Title: Ran-binding protein 1 homolog c (RANBP1C) in Arabidopsis thaliana [P92985]

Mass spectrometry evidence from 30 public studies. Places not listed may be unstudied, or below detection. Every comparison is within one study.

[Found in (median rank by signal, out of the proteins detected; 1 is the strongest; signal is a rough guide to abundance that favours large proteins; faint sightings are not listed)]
mature pollen; #720 of 3700 (1 study)
cell suspension culture; #1100 of 4800 (1 study)
cultured cells; #1400 of 3500 (3 studies, 540 to 1400)
dry seed; #1300 of 2800 (1 study)
seedling; #1700 of 4700 (8 studies, middle half 1200 to 2600)
leaf; #1500 of 3200 (5 studies, 610 to 2400)
seedling (Arabidopsis thaliana with Actinacidiphila bryophytorum); #1500 of 2400 (1 study)
seedling (Arabidopsis thaliana with Actinacidiphila cocklensis); #1500 of 2400 (1 study)
seed; #2100 of 4600 (2 studies, 830 to 3300)
rosette; #1700 of 3100 (2 studies, 1300 to 2200)
whole plant; #2300 of 4800 (4 studies, 1300 to 2800)

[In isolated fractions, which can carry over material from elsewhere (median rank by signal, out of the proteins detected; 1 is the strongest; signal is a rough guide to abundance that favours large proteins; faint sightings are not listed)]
cell suspension culture, soluble fraction; #450 of 6000 (1 study)
hypocotyl, cytosol; #700 of 2900 (1 study)
seed, monosomes; #1200 of 6300 (1 study)

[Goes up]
phosphate vs phosphate-starved [Arabidopsis thaliana suspension cell cultures]: 1.6x (n=4)
combined high light and chilling stress (72 h) vs control conditions, in Col-0 [rosette leaves of Arabidopsis thaliana Col-0 plants]: 1.6x (n=3)
8 h high light vs normal light [leaves of 5-week-old Arabidopsis thaliana Col-0 plants]: 1.6x (n=4)
imbibed (48 h) vs after-ripened seeds, monosomal fraction [seeds of Arabidopsis thaliana accession Cvi-0]: 2.1x (n=3)
Cvi-0 vs Col-0, imbibed seeds, monosomal fraction [seeds of Arabidopsis thaliana accession Cvi-0 vs seeds of Arabidopsis thaliana accession Col-0]: 2.5x (n=3)
Cvi-0 vs Col-0, imbibed seeds, polysomal fraction [seeds of Arabidopsis thaliana accession Cvi-0 vs seeds of Arabidopsis thaliana accession Col-0]: 2.2x (n=3)
nitrogen starvation vs control with nitrogen [Arabidopsis thaliana Col-0 plants]: 1.7x (n=4)
nitrogen starvation vs control with nitrogen, in atg5 knockout [Arabidopsis thaliana plants]: 1.7x (n=4)
nitrogen starvation vs control with nitrogen, in atg7 knockout [Arabidopsis thaliana plants]: 1.8x (n=4)
nitrogen starvation vs control with nitrogen, in atg8 nine-gene mutant [Arabidopsis thaliana plants]: 1.6x (n=4)

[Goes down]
72 h vs 48 h after imbibition [seeds of Arabidopsis thaliana Col-0]: 5.6x (n=3)